Title: TMTC1, Protein O-mannosyl-transferase TMTC1, Homo sapiens

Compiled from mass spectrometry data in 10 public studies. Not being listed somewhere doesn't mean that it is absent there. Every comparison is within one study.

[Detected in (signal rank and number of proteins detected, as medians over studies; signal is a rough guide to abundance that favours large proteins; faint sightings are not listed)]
- articular chondrocytes: no. 1800 of 7200 (1 study)
- RD cells: no. 2500 of 5100 (1 study)
- THP-1 macrophages (Homo sapiens with Vaccinia virus): no. 3200 of 7200 (1 study)
- HFFF-TERT fibroblasts (Homo sapiens with human cytomegalovirus): no. 4300 of 7300 (1 study)

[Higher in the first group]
- human ASC/TERT1 adipose-derived mesenchymal stem cells carrying an empty vector | osteogenic induction for 14 days vs growth medium (day 0), mock control cells | quantified only in mock day 14 (n=3)
- NP-40-insoluble fraction of human IMR90 lung fibroblasts | replicative senescent vs proliferative | 1.9x (n=4)
- NP-40-insoluble fraction of human IMR90 lung fibroblasts | replicative senescent vs proliferative, both ATP-supplemented | 2.3x (n=4)
- NP-40-soluble fraction of human IMR90 lung fibroblasts | replicative senescent vs proliferative | 2.4x (n=4)
- NP-40-soluble fraction of human IMR90 lung fibroblasts | replicative senescent vs proliferative, both ATP-supplemented | 2.3x (n=4)
- total lysate of human IMR90 lung fibroblasts | replicative senescent vs proliferative | 1.5x (n=4)
- human IMR90 lung fibroblasts | replicative senescent vs proliferative cells | 2.9x (n=4)
- human IMR90 lung fibroblasts | replicative senescence vs proliferative | 1.8x (n=4)
- human IMR90 lung fibroblasts | replicative senescence vs proliferative, both treated with 8 uM Bortezomib for 4 h | 1.6x (n=4)
- H9 human embryonic stem cells differentiating into induced neurons by NGN2 induction | day 12 vs day 0 of neuronal differentiation | 1.4x (n=2)
- human mesenchymal stem cells during induced adipogenic differentiation | day 2 vs day 0 of adipogenic induction, no inhibitor | 3.4x (n=3)
- human WI-38 fibroblast cells | aging vs control | 2.3x

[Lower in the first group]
- H9 human embryonic stem cells differentiating into induced neurons by NGN2 induction | day 1 vs day 0 of neuronal differentiation | 1.8x (n=2)
- H9 human embryonic stem cells differentiating into induced neurons by NGN2 induction | day 2 vs day 0 of neuronal differentiation | 1.7x (n=2)
- H9 human embryonic stem cells differentiating into induced neurons by NGN2 induction | day 4 vs day 0 of neuronal differentiation | 1.4x (n=2)
- human induced pluripotent stem cells 201B7 vs human dermal fibroblasts HDF1388 in culture | iPSC 201B7 vs parental dermal fibroblasts | quantified only in Fibroblasts (n=3)
- PMA-differentiated human THP-1 macrophages | MVA infection (12 h) vs mock-infected (12 h) | 1.3x (n=2)
- PMA-differentiated human THP-1 macrophages | MVA infection with cytosine arabinoside (12 h) vs mock-infected (12 h) | 1.5x (n=2)